## Macaca mulatta PTPRM, protein-tyrosine-phosphatase

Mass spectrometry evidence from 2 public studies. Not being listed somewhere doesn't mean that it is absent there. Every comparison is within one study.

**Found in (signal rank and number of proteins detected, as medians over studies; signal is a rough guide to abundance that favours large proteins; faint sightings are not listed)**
  lung [#2100 of 6200 (1 study)]
  kidney [#3500 of 5900 (1 study)]
  spleen [#4200 of 6400 (1 study)]

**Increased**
  albumin-depleted amniotic fluid from pregnant rhesus macaques; gestation day 110 vs day 85: 1.5x (n=7)
  albumin-depleted amniotic fluid from pregnant rhesus macaques; gestation day 135 vs day 85: 1.9x (n=7)